== Cytochrome c oxidase subunit 7A2 like (COX7A2L) in Canis lupus [J9NRT1] ==

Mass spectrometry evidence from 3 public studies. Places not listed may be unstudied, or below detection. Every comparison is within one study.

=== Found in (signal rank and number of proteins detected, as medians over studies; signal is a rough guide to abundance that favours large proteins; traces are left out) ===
- endothelial colony-forming cells: #3400 of 7200 (1 study)

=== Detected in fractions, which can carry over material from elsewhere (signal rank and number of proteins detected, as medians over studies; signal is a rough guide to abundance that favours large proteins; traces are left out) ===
- distal colon, mucus: #680 of 3600 (1 study)
- duodenum, mucus: #710 of 3300 (1 study)
- jejunum, mucus: #800 of 3500 (1 study)
- ileum, mucus: #810 of 3100 (1 study)
- proximal colon, mucus: #870 of 3200 (1 study)

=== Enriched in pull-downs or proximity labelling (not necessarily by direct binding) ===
- anti-GFP pull-downs from MDCK-C7 cells expressing tagged human claudins or GFP | claudin 14 pull-down vs GFP alone | 2.7x (n=4)
- anti-GFP pull-downs from MDCK-C7 cells expressing tagged human claudins or GFP | claudin 15 pull-down vs GFP alone | 2.9x (n=4)